## Tmem171 (Transmembrane protein 171), Mus musculus

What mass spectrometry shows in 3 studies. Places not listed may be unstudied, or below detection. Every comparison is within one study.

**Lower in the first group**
- wild-type C. rodentium-attached cells (6 dpi) vs uninfected, in EpCAM+ colonic epithelial cells sorted from distal colon of C57BL/6 mice: 2x (n=3)
- CRM12 C. rodentium-attached cells (6 dpi) vs uninfected, in EpCAM+ colonic epithelial cells sorted from distal colon of C57BL/6 mice: 1.5x (n=3)

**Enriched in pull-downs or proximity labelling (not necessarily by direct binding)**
- Nedd4-2-GFP pull-down vs GFP alone, both treated with MG132 and chloroquine for 4 h, in anti-GFP pull-downs from mouse mCCD cortical collecting duct cells: quantified only in Nedd4-2-GFP (n=3)

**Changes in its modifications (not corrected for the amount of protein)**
- S2 phosphorylation (Q4KL18): p38a deletion (4-hydroxytamoxifen) vs ethanol vehicle, in mouse mammary tumour cells with a conditional p38a (Mapk14) allele, SILAC-labelled cultures, phosphopeptide-enriched: 1.5x higher (n=7)